## Drosophila melanogaster MTPAP – Poly(A) RNA polymerase, mitochondrial

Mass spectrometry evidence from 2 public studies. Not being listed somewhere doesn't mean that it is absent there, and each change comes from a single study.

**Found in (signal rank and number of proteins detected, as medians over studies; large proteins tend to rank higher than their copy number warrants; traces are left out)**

S2R+ cells  no. 2900 of 4300 (1 study)

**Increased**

P. entomophila infection (6 h) vs uninfected, in dissected guts of adult male Drosophila melanogaster: 1.7× (n=5)
P. entomophila infection (16 h) vs uninfected, in dissected guts of adult male Drosophila melanogaster: 1.6× (n=5)
P. entomophila infection (16 h) vs uninfected, in dissected guts of adult female Drosophila melanogaster: 1.5× (n=5)